**BCL2/adenovirus E1B 19 kDa protein-interacting protein 3-like (BNIP3L) in Homo sapiens**

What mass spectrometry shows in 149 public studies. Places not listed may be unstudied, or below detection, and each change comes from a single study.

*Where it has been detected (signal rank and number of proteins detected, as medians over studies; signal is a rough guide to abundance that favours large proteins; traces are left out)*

• cultured adipocytes  rank 1300 of 6000 (1 study)
• stratum corneum  rank 1400 of 3500 (1 study)
• EBC-1 cells  rank 2200 of 7100 (1 study)
• bone marrow reticulocytes  rank 1200 of 1700 (1 study)
• D283 Med cells  rank 2800 of 9600 (1 study)
• stem cell-derived islets  rank 2000 of 4700 (1 study)
• OV231 cells  rank 2500 of 7200 (1 study)
• COR-L24 cells  rank 2800 of 8500 (1 study)
• RCC4 cells  rank 2700 of 6300 (1 study)
• colon organoids  rank 3100 of 7500 (1 study)
• breast tumor  rank 2500 of 4600 (1 study)
• hepatic stellate cells  rank 3000 of 6400 (1 study)
• skin  rank 2700 of 5200 (1 study)
• brown adipocytes  rank 2100 of 3100 (1 study)
• sperm  rank 2600 of 5000 (3 studies, 1200 to 3100)
• granulosa cells  rank 2600 of 4600 (1 study)
• PEO1 cells  rank 3100 of 6300 (1 study)
• OVCAR-3 cells  rank 3400 of 7300 (1 study)
• BT40 cells  rank 2700 of 4600 (1 study)
• myoblasts (Homo sapiens with Zika virus)  rank 2300 of 3300 (1 study)
• iPSC-derived midbrain dopaminergic neurons  rank 3300 of 6800 (2 studies)
• BT-549 cells  rank 3400 of 7200 (2 studies, 3300 to 3600)
• leukemic stem/progenitor cells  rank 3600 of 7800 (1 study)
• AML cells  rank 3200 of 6000 (1 study)
• proximal tubular epithelial cells  rank 3300 of 6400 (1 study)
• Merkel cell carcinoma xenograft tumor (Homo sapiens with Mus musculus)  rank 4300 of 11000 (1 study)
• NCI-H1975 cells  rank 3700 of 7900 (1 study)
• iPSC-derived cardiomyocytes  rank 4400 of 11000 (1 study)
• ERα-CALUX cells  rank 2900 of 4700 (1 study)
• HT-1080 cells  rank 3000 of 5000 (1 study)
• A549-ACE2 cells (Homo sapiens with Severe acute respiratory syndrome-related coronavirus)  rank 3200 of 5700 (1 study)
• 22Rv1 cells  rank 3100 of 5100 (2 studies, 2900 to 3300)
• bone marrow mesenchymal stromal cells  rank 3300 of 5800 (1 study)
• Hs 578T cells  rank 3300 of 5800 (1 study)
• testis  rank 3300 of 5700 (1 study)
• subcutaneous adipose tissue  rank 3000 of 4800 (2 studies, 2200 to 3900)
• OV81.2 cells  rank 3700 of 7200 (1 study)
• ARPE-19 cells  rank 3600 of 6600 (2 studies, 3200 to 3900)
• A549-ACE2 cells  rank 3300 of 5700 (1 study)
• frontal cortex  rank 2900 of 4100 (1 study)
• cortical organoids  rank 3300 of 5500 (2 studies, 3200 to 3300)
• induced hepatocytes  rank 3400 of 5900 (1 study)
• MIA PaCa-2 cells  rank 3200 of 5200 (1 study)
• mobilized peripheral blood CD34+ cells  rank 4100 of 8300 (1 study)
• synovial fibroblasts  rank 3500 of 6000 (1 study)
• pelvis bone marrow  rank 3400 of 5500 (1 study)
• Caco-2 cells  rank 3600 of 6000 (2 studies, 3400 to 3800)
• A2780 cells  rank 3300 of 4900 (1 study)
• DKFZ-BT40 cells  rank 3600 of 5600 (1 study)
• pluripotent stem cells  rank 3600 of 5600 (1 study)
• MCF7 cells  rank 4200 of 7600 (2 studies, 3800 to 4700)
• Ramos cells  rank 4000 of 6800 (1 study)
• HEK293T cells  rank 4700 of 9100 (2 studies, 3600 to 5800)
• enteroids  rank 3900 of 6300 (1 study)
• ovarian tumor  rank 4700 of 8900 (1 study)
• foreskin fibroblasts  rank 4200 of 7200 (1 study)
• iPSC-derived dopaminergic neurons  rank 4700 of 8800 (1 study)
• LNCaP cells  rank 4000 of 6300 (3 studies, 2400 to 4600)
• A549-ACE2 cells (Homo sapiens with Severe acute respiratory syndrome coronavirus 2)  rank 3800 of 5700 (1 study)
• LM2 cells  rank 4200 of 7100 (1 study)
• microglia  rank 4300 of 7200 (1 study)
• endothelial colony forming cells  rank 4700 of 8300 (1 study)
• HepG2 cells  rank 4300 of 7200 (1 study)
• dermal fibroblasts  rank 4200 of 6400 (3 studies, 3500 to 4800)
• DKFZ-BT66 cells  rank 4000 of 5700 (1 study)
• NCI-H2030 cells  rank 4700 of 7900 (1 study)
• jejunal enteroids  rank 4400 of 6700 (1 study)
• kidney tubular epithelial cells  rank 5200 of 9200 (1 study)
• OPM-2 cells  rank 4900 of 8100 (1 study)
• MDA-MB-231 cells  rank 4600 of 7000 (5 studies, 3400 to 6200)
• liver sinusoidal endothelial cells  rank 4500 of 6800 (1 study)
• KYSE-270 cells  rank 5000 of 8300 (1 study)
• intestinal organoid monolayers (Homo sapiens with microbial community)  rank 4400 of 6300 (1 study)
• PC-3 cells  rank 4800 of 7500 (2 studies, 4700 to 4900)
• iPSC-derived neural cells  rank 5100 of 8300 (1 study)
• T47D cells  rank 4700 of 6900 (1 study)
• valve interstitial cells  rank 5000 of 7600 (1 study)
• fibroblasts  rank 4900 of 7300 (1 study)
• fibroblasts (Homo sapiens with Murine respirovirus)  rank 4900 of 7300 (1 study)
• SK-MEL-28 cells  rank 6000 of 11000 (1 study)
• iPSC-derived macrophages  rank 5600 of 9100 (1 study)
• blood outgrowth endothelial cells  rank 5600 of 8300 (1 study)
• U2OS cells  rank 5600 of 8100 (4 studies, 4500 to 6900)
• cardiac endothelial cells  rank 5800 of 8400 (1 study)
• liver endothelial cells  rank 5900 of 8400 (1 study)
• SH-SY5Y cells  rank 5900 of 8500 (2 studies, 5200 to 6500)
• 1321N1 cells  rank 6700 of 11000 (1 study)
• LS180 cells  rank 7200 of 11000 (1 study)
• colorectal tumor  rank 7000 of 10000 (1 study)
• Huh7 cells  rank 7500 of 11000 (1 study)

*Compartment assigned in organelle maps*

• mitochondrion  NCI-H1975 cells, NCI-H2009 cells, NCI-H727 cells, HEK293 cells, iNeurons

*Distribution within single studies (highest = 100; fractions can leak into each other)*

• BT-549 cells 100, LCC2 cells 61, MCF7 cells 55, HCC1187 cells 41, down to HCC70 cells 28
• HCC1419 cells 100, HCC1143 cells 67, MDA-MB-157 cells 66, MCF7 cells 66, down to CAL-51 cells 49
• BT-549 cells 100, MDA-MB-453 cells 60, HCC1937 cells 53, SUM185PE cells 51, down to HCC2157 cells 47
• hepatic stellate cells 100, liver sinusoidal endothelial cells 20, hepatocytes 20, Kupffer cells 4
• COR-L24 cells 100, KYSE-270 cells 23, TT cells 5
• Jurkat cells 100, SK-N-AS cells 53, CAL-33 cells 36, HEK293T cells 34
• NCI-H1975 cells 100, NCI-H2030 cells 54, MCF7 cells 29, SK-MEL-147 cells 25, down to A431 cells 10

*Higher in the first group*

• 22Rv1 prostate cancer cells vs benign RWPE-1 cells, both in MEM, in human 22Rv1 prostate cancer cells vs human RWPE-1 benign prostate epithelial cells: 2.2-fold (n=3)
• osteogenic induction for 14 days vs growth medium (day 0), mock control cells, in human ASC/TERT1 adipose-derived mesenchymal stem cells carrying an empty vector: 2-fold (n=3)
• DZNep vs vehicle, SARS-CoV infected, in primary normal human bronchial epithelial cells (NHBE) grown in culture: 1.7-fold (n=6)
• cortical organoids (IDMA medium) vs undifferentiated iPSCs, in 10-week cortical organoids differentiated from human induced pluripotent stem cells vs human induced pluripotent stem cells (UCLiOO017-A-1 line): 4.1-fold (n=3)
• cortical organoids (BrainPhys medium) vs undifferentiated iPSCs, in 10-week cortical organoids differentiated from human induced pluripotent stem cells vs human induced pluripotent stem cells (UCLiOO017-A-1 line): 2.1-fold (n=3)
• Torin vs DMSO, in cultured human cells (FamC set): 1.9-fold (n=4)
• Torin vs DMSO, in cultured human cells (FamB set): 3.7-fold (n=4)
• conversion into adipocyte-like cells vs non-converted fibroblasts, in normal human dermal fibroblasts cultured in vitro: 2.2-fold (n=6)
• 14 days of differentiation (PBS) vs undifferentiated, in human neural stem cells differentiated in culture for 14 days vs human neural stem cells in culture: 2.4-fold (n=3)
• orthochromatic stage vs polychromatophilic stage, in FACS-sorted erythroid cells from in vitro differentiation of human CD34+ hematopoietic stem and progenitor cells: 1.9-fold (n=4)
• gefitinib-resistant HCC827/GR vs parental HCC827, in human HCC827 lung adenocarcinoma cells: 1.8-fold (n=3)
• hypoxia (1% O2, 1 week) vs normoxia (21% O2), in human HEK293 wild-type cells: 1.9-fold (n=3)
• chronic heat stress 39 °C for 1 day vs 37 °C, Hsp90α knockout, in human HEK293T cells: 3.2-fold (n=3)
• MLN4924 vs DMSO in complete medium, in human HEK293T cells: 3.3-fold (n=4)
• MLN4924 vs DMSO in cysteine-free medium, in human HEK293T cells: 3.3-fold (n=4)
• 14 days on 3D PDMS scaffolds vs day 0, in CD34-positive hematopoietic stem cells from mobilized peripheral blood of healthy donors, expanded in vitro: 3-fold (n=4)
• MG132 (from 2 h after infection) vs no MG132, in vaccinia virus infection at 12 h, in human HFFF-TERT fibroblasts: 2.3-fold (n=3)
• RSL3 vs vehicle (DMSO), in human HT-1080 fibrosarcoma cells: 1.4-fold (n=3)
• PHD2 and GSTP1 double knockout vs control, in human HT29 colorectal cancer cells: 6.8-fold (n=3)
• 10 h (G2) vs 0 h after release from palbociclib arrest, in human hTERT-RPE-1 cells synchronised with palbociclib: 1.3-fold (n=2)
• 10 mM FAC vs untreated, in human Huh7 hepatoma cells: 1.7-fold (n=4)
• 10 mM FAC with copper vs untreated, in human Huh7 hepatoma cells: 2-fold (n=4)
• replicative senescent vs proliferative, both ATP-supplemented, in NP-40-insoluble fraction of human IMR90 lung fibroblasts: 1.5-fold (n=4)
• Inflachromene (5 days) vs untreated, in proliferative early-passage human IMR90 lung fibroblasts: 2.4-fold (n=3)
• DMAG-17 (3 days) vs untreated, in proliferative early-passage human IMR90 lung fibroblasts: 1.7-fold (n=3)
• serum starvation (0.01% FBS, 1 day) vs complete medium, in proliferative early-passage human IMR90 lung fibroblasts: 2.5-fold (n=3)
• 8 uM Bortezomib (4 h) vs untreated, senescent cells, in human IMR90 lung fibroblasts: 1.5-fold (n=4)
• day 7 of neuronal induction vs undifferentiated iPSCs, in human iPSC-derived cells carrying doxycycline-inducible NGN2, cultured feeder-free: 3.1-fold (n=3)
• day 14 of neuronal induction vs undifferentiated iPSCs, in human iPSC-derived cells carrying doxycycline-inducible NGN2, cultured feeder-free: 3.2-fold (n=3)
• basal-out suspension culture vs Matrigel culture, both in differentiation medium for 6 days, in human jejunal enteroids derived from adult stem cells: 2.4-fold (n=4)
• apical-out suspension culture vs Matrigel culture, both in differentiation medium for 6 days, in human jejunal enteroids derived from adult stem cells: 2.9-fold (n=4)
• 100 nM CG-428 (2 h) vs DMSO, in human KM-12 colorectal cancer cells: 1.6-fold (n=3)
• 100 nM CG-428 (6 h) vs DMSO, in human KM-12 colorectal cancer cells: 3.5-fold (n=3)
• 100 nM JWJ-378 (6 h) vs DMSO, in human KM-12 colorectal cancer cells: 3.1-fold (n=3)
• MALAT1 knockdown vs negative control, in human LM3 hepatocellular carcinoma cells: 2.3-fold (n=3)
• LNCaP prostate cancer cells vs benign RWPE-1 cells, both in MEM, in human LNCaP prostate cancer cells vs human RWPE-1 benign prostate epithelial cells: 2.9-fold (n=3)
• 10 nM R1881 vs ethanol vehicle, in human LNCaP cells grown in charcoal-stripped serum medium: 1.6-fold (n=3)
• CL1-5 cell line vs CL1-0 cell line, in membrane proteins from human lung adenocarcinoma cell lines: 2.7-fold (n=3)
• STARD7 shRNA knockdown vs control shRNA, in human MCF7 breast cancer cells: 4.3-fold (n=3)
• cisplatin-resistant vs cisplatin-sensitive, in human MDA-MB-231 triple-negative breast cancer cells: 2.1-fold (n=3)
• E14 (1 µM, 18 h) vs DMSO, in human MM.1S multiple myeloma cells: 3.5-fold (n=4)
• IFN-γ (48 h) vs no IFN-γ, both with PTP4A1 siRNA, in human NCI-H1944 lung adenocarcinoma cells: 1.3-fold (n=3)
• EZH2 inhibitor vs DMSO, in human OCI-Ly7 diffuse large B cell lymphoma cells: 2.2-fold (n=4)
• 500 nM brequinar (7 days) vs DMSO, in human PaTu-8902 pancreatic cancer cells: 1.9-fold (n=3)
• 5 uM brequinar (7 days) vs DMSO, in human PaTu-8902 pancreatic cancer cells: 2-fold (n=3)
• 5 uM brequinar (24 h) vs DMSO, in human PaTu-8988T pancreatic cancer cells: 2.7-fold (n=3)
• PC3 prostate cancer cells vs benign RWPE-1 cells, both in MEM, in human PC3 prostate cancer cells vs human RWPE-1 benign prostate epithelial cells: 2-fold (n=3)
• JNJ-64619178 plus indisulam (96 h) vs DMSO, in human PSN1 pancreatic cancer cells: 2-fold (n=8)
• differentiated vs undifferentiated, wild type, in human SH-SY5Y neuroblastoma cells: 2.1-fold (n=3)
• FB23-2 (8 µM, 24 h) vs DMSO, in patient-derived SU-DIPGXIII diffuse midline glioma cells: quantified only in FB23-2 (n=3)
• PMA-differentiated M0 macrophages vs undifferentiated THP-1 monocytes, in PMA-differentiated human THP-1 macrophages vs human THP-1 cells: quantified only in M0 (n=3)
• 2% DMSO vs N2B27 medium without DMSO, in human naive pluripotent stem cells differentiated in 2D culture toward trophectoderm: 4.4-fold
• aging vs control, in human WI-38 fibroblast cells: 1.5-fold

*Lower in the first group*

• LPS (24 h) vs untreated, in differentiated polarized monolayers of human ARPE-19 cells: 1.7-fold (n=3)
• EBV infection (2 days) vs uninfected, in primary B cells isolated from human peripheral blood and cultured: 2.4-fold (n=3)
• EBV infection (4 days) vs uninfected, in primary B cells isolated from human peripheral blood and cultured: 1.7-fold (n=3)
• EBV infection (7 days) vs uninfected, in primary B cells isolated from human peripheral blood and cultured: 1.7-fold (n=3)
• TNFa-mix vs untreated, in human Caco-2 cells: 2.3-fold (n=6)
• IMT1 (48 h) vs untreated, in cultured human cancer cells: 2.1-fold (n=5)
• IMT1 (96 h) vs untreated, in cultured human cancer cells: 2.4-fold (n=5)
• COX6B1 knockout vs wild type, in human HEK293 cells: quantified only in Wild type (n=3)
• HCMV infection (72 h) vs mock, in wild-type cells, in human HFF-1 foreskin fibroblasts: 1.7-fold (n=4)
• HCMV infection (72 h) vs mock, in ZAP knockout cells, in human HFF-1 foreskin fibroblasts: 1.8-fold (n=4)
• narciclasine (24 h) vs DMSO, in human HMC3 microglial cells: 2.4-fold (n=3)
• Torin2 (24 h) vs DMSO, in human HMC3 microglial cells: 1.6-fold (n=3)
• iPSC 201B7 vs parental dermal fibroblasts, in human induced pluripotent stem cells 201B7 vs human dermal fibroblasts HDF1388 in culture: 3-fold (n=3)
• activation for 18 h vs unstimulated, in human Jurkat T cells: 1.7-fold (n=3)
• PUM2 siRNA vs non-targeting siRNA, in human KGN granulosa tumor cells: 1.6-fold (n=3)
• IGF1 supplementation vs none, day 3 of differentiation, in primary human myotubes differentiated in culture from skeletal muscle myoblasts in serum-free medium: 3.2-fold (n=4)
• IGF1 supplementation vs none, day 5 of differentiation, in primary human myotubes differentiated in culture from skeletal muscle myoblasts in serum-free medium: 3.8-fold (n=4)
• IGF1 supplementation vs none, day 8 of differentiation, in primary human myotubes differentiated in culture from skeletal muscle myoblasts in serum-free medium: 2.2-fold (n=4)
• day 10 vs day 1 of differentiation, without IGF1, in primary human myotubes differentiated in culture from skeletal muscle myoblasts in serum-free medium: 1.8-fold (n=4)
• wheldone (1 µM, 24 h) vs DMSO, in human OV231 ovarian cancer cells: 1.7-fold (n=3)
• sotorasib plus JWJ-01-306 vs sotorasib alone (3 days), in human pancreatic ductal adenocarcinoma cells: 1.6-fold (n=3)
• JWJ-01-306 (5 days) vs DMSO, in human pancreatic ductal adenocarcinoma cells: 2.2-fold (n=3)
• sotorasib plus JWJ-01-306 vs sotorasib alone (5 days), in human pancreatic ductal adenocarcinoma cells: 1.6-fold (n=3)
• CTCF degradation by IAA (48 h) vs untreated, in human SEM B-cell acute lymphoblastic leukemia cells carrying an auxin-inducible degron on CTCF: 1.7-fold (n=3)
• 10 µM TBBPA vs DMSO (8 days), in in vitro differentiated human SGBS adipocytes: 2.9-fold (n=4)
• 10 µM TCBPA vs DMSO (8 days), in in vitro differentiated human SGBS adipocytes: 2-fold (n=4)
• VZV infection (48 h) vs uninfected, in human SK-N-BE2 neuroblastoma cells: 1.6-fold (n=12)
• VZV infection (22 h) vs uninfected, in human SK-N-BE2 neuroblastoma cells: 2.8-fold (n=4)
• VZV infection (30 h) vs uninfected, in human SK-N-BE2 neuroblastoma cells: 2.5-fold (n=4)
• 32 °C vs 37 °C in CPSF6 knockdown cells, in human U-2 OS osteosarcoma cells: quantified only in CPSF6 KD 37 °C (n=4)

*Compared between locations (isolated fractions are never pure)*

• membrane/organelle fraction vs cytosol, resting cells, in Homo sapiens CD4+ T cells: 3.7-fold higher (n=3)
• hepatic stellate cells vs hepatocytes, in Homo sapiens: 5.2-fold higher (n=3)

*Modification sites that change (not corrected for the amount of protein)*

• S118 phosphorylation (O60238): ARS-1620 (24 h) vs DMSO, in human MIA PaCa-2 pancreatic cancer cells grown in 3D ultra-low adherence culture: 3.9-fold higher (n=3)
• S118 phosphorylation (O60238): copanlisib plus subasumstat (24 h) vs vehicle control (24 h), in human pancreatic ductal adenocarcinoma cells: 1.5-fold higher (n=3)
• S118 phosphorylation (O60238): differentiated adipocytes (solvent) vs preadipocytes, in differentiated human SGBS adipocytes at day 12 vs human SGBS preadipocytes: 4.3-fold higher (n=4)
• S118 phosphorylation (O60238): SCF (8 min) vs untreated, in human skin-derived mast cells cultured from skin: 14-fold higher (n=3)
• S118 phosphorylation (O60238): SCF (8 min) vs untreated, in human skin-derived mast cells cultured from foreskin tissue: 14-fold higher (n=3)
• S118 phosphorylation (O60238): 8 days vs 0 min of differentiation, in human pluripotent stem cells differentiating into cerebral organoids: 2-fold higher (n=4)
• S120 phosphorylation (O60238): orthochromatic stage vs polychromatophilic stage, in FACS-sorted erythroid cells from in vitro differentiation of human CD34+ hematopoietic stem and progenitor cells: 16-fold higher (n=4)
• S120 phosphorylation (O60238): activation for 6 h vs unstimulated, in human Jurkat T cells: 1.7-fold higher (n=3)
• S120 phosphorylation (O60238): MRTX1257 (24 h) vs DMSO, in human MIA PaCa-2 pancreatic cancer cells: 1.7-fold higher (n=4)
• S120 phosphorylation (O60238): cisplatin for 24 h vs untreated, V5-CT45 cells, in human OVCAR5 ovarian cancer cells: 3.2-fold higher (n=4)
• S120 phosphorylation (O60238): copanlisib plus subasumstat (24 h) vs vehicle control (24 h), in human pancreatic ductal adenocarcinoma cells: 1.9-fold higher (n=3)
• S120 phosphorylation (O60238): 8 days vs 0 min of differentiation, in human pluripotent stem cells differentiating into cerebral organoids: 3-fold higher (n=4)
• S120 phosphorylation (O60238): ETC-159 (56 h) vs vehicle, in orthotopic xenograft tumours of human HPAF-II pancreatic cancer cells in NSG mice: 2.5-fold lower (n=5)
• S164 phosphorylation (O60238): 10% serum (10 min) vs untreated, in human ML-1 cells: 2-fold higher (n=4)
• S164 phosphorylation (O60238): copanlisib plus subasumstat (24 h) vs vehicle control (24 h), in human pancreatic ductal adenocarcinoma cells: 2.3-fold higher (n=3)
• S166 phosphorylation (O60238): 10% serum (10 min) vs untreated, in human cardiac myocytes (HCM) in culture: 3.7-fold higher (n=4)
• S166 phosphorylation (O60238): orthochromatic stage vs polychromatophilic stage, in FACS-sorted erythroid cells from in vitro differentiation of human CD34+ hematopoietic stem and progenitor cells: 3.2-fold higher (n=4)
• S166 phosphorylation (O60238): 10% serum (10 min) vs untreated, in human ML-1 cells: 3.5-fold higher (n=4)
• S166 phosphorylation (O60238): differentiated adipocytes (solvent) vs preadipocytes, in differentiated human SGBS adipocytes at day 12 vs human SGBS preadipocytes: 2.3-fold higher (n=4)
• S166 phosphorylation (O60238): LB-100 (4 µM, 12 h) vs untreated, in human SW-480 colorectal adenocarcinoma cells: 2-fold higher (n=4)
• S168 phosphorylation (O60238): copanlisib plus subasumstat (24 h) vs vehicle control (24 h), in human pancreatic ductal adenocarcinoma cells: 1.9-fold higher (n=3)
• S168 phosphorylation (O60238): USP7 inhibitor (4 h) vs untreated, in human retinal pigment epithelial cells: 1.7-fold higher (n=2)
• S168 phosphorylation (O60238): okadaic acid vs untreated, in human retinal pigment epithelial cells: 1.5-fold higher (n=3)
• S62 phosphorylation (O60238): 10% serum (10 min) vs untreated, in human ML-1 cells: 16-fold higher (n=4)
• S62 phosphorylation (O60238): copanlisib plus subasumstat (24 h) vs vehicle control (24 h), in human pancreatic ductal adenocarcinoma cells: 1.7-fold higher (n=3)
• S63 phosphorylation (O60238): copanlisib plus subasumstat (24 h) vs vehicle control (24 h), in human pancreatic ductal adenocarcinoma cells: 1.7-fold higher (n=3)
• S64 phosphorylation (O60238): copanlisib plus subasumstat (24 h) vs vehicle control (24 h), in human pancreatic ductal adenocarcinoma cells: 1.6-fold higher (n=3)
• S64 and/or S65 phosphorylation (O60238): differentiated adipocytes (solvent) vs preadipocytes, in differentiated human SGBS adipocytes at day 12 vs human SGBS preadipocytes: quantified only in solvent (n=4)
• S65 phosphorylation (O60238): 10% serum (10 min) vs untreated, in human cardiac myocytes (HCM) in culture: 1.8-fold higher (n=4)
• S65 phosphorylation (O60238): copanlisib plus subasumstat (24 h) vs vehicle control (24 h), in human pancreatic ductal adenocarcinoma cells: 1.7-fold higher (n=3)